# EMC3 (ER membrane protein complex subunit 3), Gallus gallus

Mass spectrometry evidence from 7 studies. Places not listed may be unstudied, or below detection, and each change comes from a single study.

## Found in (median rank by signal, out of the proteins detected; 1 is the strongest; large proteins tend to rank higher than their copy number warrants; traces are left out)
  DT40 cells — no. 2000 of 5100 (2 studies, 1900 to 2000)
  chondrogenic micromass culture — no. 2300 of 5900 (1 study)
  midbrain — no. 2500 of 5800 (1 study)
  liver — no. 3100 of 5300 (1 study)
  brain — no. 3600 of 6300 (1 study)

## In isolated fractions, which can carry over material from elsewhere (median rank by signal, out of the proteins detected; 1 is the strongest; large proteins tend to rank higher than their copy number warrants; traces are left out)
  DT40 cells, chromatin — no. 1600 of 5700 (1 study)

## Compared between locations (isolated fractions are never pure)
  migrasomes (collagen) vs cell body — Gallus gallus embryo cells — 3.1x higher (n=3)